BT_4039, SusC homolog, Bacteroides thetaiotaomicron [Q8A0I2]

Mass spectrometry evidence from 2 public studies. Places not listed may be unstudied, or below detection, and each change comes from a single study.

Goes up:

- rokA (glucokinase) deletion vs wild type, in whole cells of Bacteroides thetaiotaomicron VPI-5482: 1.6× (n=5)
- ppGpp0 in rokA deletion vs rokA deletion alone, in whole cells of Bacteroides thetaiotaomicron VPI-5482: 1.8× (n=5)

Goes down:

- glucose-6-phosphate dehydrogenase (BT1221) deletion vs wild type, in outer membrane vesicles from cultures of Bacteroides thetaiotaomicron VPI-5482: 3× (n=5)